## mRNA 3'-end-processing protein rna14 (rna14) in Schizosaccharomyces pombe

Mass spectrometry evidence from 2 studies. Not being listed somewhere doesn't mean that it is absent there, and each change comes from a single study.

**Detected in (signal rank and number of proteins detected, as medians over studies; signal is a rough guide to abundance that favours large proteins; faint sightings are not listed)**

cultured cells; #1200 of 3000 (2 studies, 1100 to 1300)

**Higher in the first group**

thiamine (4 h, slp1 repression) vs 0 h — fission yeast p41-nmt1:slp1 cells grown in EMM — 1.6-fold (n=4)
thiamine (5 h, slp1 repression) vs 0 h — fission yeast p41-nmt1:slp1 cells grown in EMM — 1.9-fold (n=4)
thiamine (6 h, slp1 repression) vs 0 h — fission yeast p41-nmt1:slp1 cells grown in EMM — 2.1-fold (n=4)